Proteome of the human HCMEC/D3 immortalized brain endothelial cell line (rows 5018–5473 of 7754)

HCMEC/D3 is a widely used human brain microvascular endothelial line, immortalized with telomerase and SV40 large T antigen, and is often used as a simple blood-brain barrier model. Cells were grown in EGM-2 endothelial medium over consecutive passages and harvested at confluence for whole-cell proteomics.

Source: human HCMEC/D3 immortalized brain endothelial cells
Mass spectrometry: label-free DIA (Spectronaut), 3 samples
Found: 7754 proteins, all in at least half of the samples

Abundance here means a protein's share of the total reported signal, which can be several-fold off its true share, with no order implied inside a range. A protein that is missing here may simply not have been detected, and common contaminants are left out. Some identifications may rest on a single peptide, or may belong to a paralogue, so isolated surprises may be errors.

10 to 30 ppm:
ABCA6
ABCB10
ABL1
ACBD6
ACOT8
ACSF3
ACSL1
ACVRL1
ADA
ADGRF5
AFF4
AGTPBP1
AKAP10
AKAP9
ALAS1
ALDH3B1
ALG6
ALG9
AMZ2
ANKRD26
AP3S2
AP4B1
APH1A
APTX
ARAP3
ARHGAP24
ARHGAP35
ARID1B
ARID4B
ARIH2
ARMC9
ARNT
ASAH1
ASF1A
ASNS
ATF7
ATG12
ATP6V0A2
ATPAF1
ATPAF2
AVL9
B3GAT3
B4GALT1
B4GALT7
B4GAT1
BACH1
BAD
BAG4
BAZ1A
BAZ2A
BCAM
BCKDHB
BIN3
BIRC2
BORCS7
BORCS8
BRAP
BRCA2
BRD7
BSDC1
BTN2A1
BTN3A3
BUB1B
C5orf24
C9orf40
CACTIN
CCDC88C
CD320
CD34
CD93
CDAN1
CDC25C
CDC37L1
CDK16
CENATAC
CEP97
CERS5
CETN2
CETN3
CFAP410
CHD3
CHEK2
CHM
CHST14
CHTF18
CHUK
CIAO2A
CISD1
CIZ1
CLDND1
CLIC6
CMTR2
CNOT4
CNOT6L
CNTLN
COG2
COL13A1
COL4A1
COPZ2
CORO1A
CPSF4
CSNK1G3
CTDSPL
CYB5R4
DCAF16
DCAF6
DCTN5
DESI1
DGAT1
DGKH
DHX33
DICER1
DMAC2
DNAJB14
DOCK1
DOCK3
DOLPP1
DPH3
DPH6
DPP7
DPP8
DROSHA
DTL
DTNBP1
DUSP11
DUSP15
DYSF
EDEM3
EEF1AKMT4/EEF1AKMT4-ECE2
EHHADH
ELL
EML1
EPHB4
EPN3
ERCC4
EVA1B
EVI2B
EXOSC2
EXT2
EYA3
FAM111A
FAM83D
FARP2
FASTKD1
FBXO30
FECH
FERMT3
FKBP14
FNBP1L
FOCAD
FOXK2
FYTTD1
GAMT
GAN
GATC
GLCE
GLT8D1
GNPDA2
GPR107
GPR89A/GPR89B
GSTT2/GSTT2B
GTF2E1
GTF2H4
GTPBP2
GTPBP8
GXYLT1
H6PD
HAUS1
HAUS4
HAX1
HDDC2
HEATR6
HERC2
HIGD1A
HIRIP3
HSDL1
HTT
IFIT2
IFIT5
IGFBP2
IL16
ING5
INPP5K
INTS11
INTS8
IREB2
IRGQ
ITGB2/ITGB7
JTB
KCT2
KCTD5
KDELR2
KIAA0319L
KIAA0586
KIDINS220
KIF15
KIF3B
KIRREL1
KLHL22
KLHL4
KMT2A
KYAT1
LAMA4
LAMP3
LAMTOR2
LDAH
LIN37
LMTK2
LTBR
LYPLAL1
LYRM4
LYSMD2
MACROD1
MAD2L1BP
MALSU1
MAOB
MAP3K4
MAP3K7
MAPK7
MARK2
MARS2
MAX
MCM3AP
MED10
MED20
MED29
MED6
METTL9
MICALL1
MICU2
MIDEAS
MIGA1
MINDY3
MINPP1
MIOS
MMADHC
MMRN1
MNAT1
MOB3A
MPP2
MRGBP
MRPL33
MRPL51
MSL1
MTA1
MTCL1
MTFR1
MTMR10
MTRR
MYADM
NAA38
NAB2
NADSYN1
NARS2
NCOA4
NCOR2
NDOR1
NDUFAF1
NEMP1
NEPRO
NFKBIA
NHEJ1
NID1
NKAP
NME3
NME6
NMI
NOA1
NOM1
NPR1
NRBF2
NRGN
NSMCE3
NSUN4
NSUN6
NTAQ1
NUDT4
NWD2
ODF2
OIP5
ORMDL2
ORMDL3
OVOS2
PALM
PARD3
PARP9
PBX2
PCCB
PCDHGA12
PDE2A
PDF
PDHX
PER1
PEX16
PGM2L1
PHACTR4
PHF14
PHGDH
PHIP
PHKG2
PIK3CB
PINX1
PLCB2
PLCG2
PNISR
POLG
POLR2M
POLR3E
POLRMT
POMK
POP4
PPP6R1
PRCC
PRKRIP1
PTAR1
PTPMT1
QPCTL
RAB12
RAB29
RAB2B
RABAC1
RALBP1
RASAL1
RBM24/RBM38
RBPJ
RCN3
RCOR3
RERE
RHBDD2
RIOK2
RIOX1
RIPK2
RNASEH2B
RPF1
RPL22L1
RPUSD2
RTL8C/RTL8A
RUFY2
S1PR3
SAMD1
SAMD4A
SCAF1
SCAPER
SELENOO
SETD1A
SFT2D3
SHTN1
SKA2
SLC12A1
SLC12A6
SLC17A5
SLC25A16
SLC2A3
SLC52A2
SLC5A6
SLMAP
SMC5
SMG1
SMIM7
SMURF2
SMYD5
SNCA
SNX15
SNX16
SOX18
SPECC1
SPICE1
SPIN1
SPRYD7
SQLE
STBD1
STIM2
STX17
SUMF1
SUZ12
SYNE1
TAF5L
TAF7
TANC1
TAOK2
TBC1D23
TBC1D24
TCF20
TCP11L1
TGS1
THBS3
THOC7
TIMELESS
TIMM10B
TKFC
TLE1
TLK1
TM7SF3
TMED8
TMEM126B
TMEM167B
TMEM201
TMEM222
TMEM258
TNRC6A
TOR3A
TRABD
TRAPPC8
TRIM16
TRIM27
TRIM41
TRMT11
TRMT2A
TRMT61A
TRMT61B
TRRAP
TSC1
TSEN15
TSPAN5
TTI1
UBAC2
UBAP1
UBE2F
UCKL1
UGGT2
UNC119B
UPP1
UPRT
UQCC4
VHL
VMA12
VMA22
VPS41
WASF1
WDCP
WDR37
WLS
WWC2
WWP2
YIPF3
YPEL5
YTHDC1
YTHDC2
ZBTB7A
ZC2HC1A
ZC3H8
ZCCHC3
ZDHHC17
ZDHHC3
ZDHHC5
ZEB1
ZFP36L1
ZFYVE21
ZHX1
ZMAT2
ZMIZ1
ZMYM3
ZMYND11
ZNF346
ZNF592
ZZEF1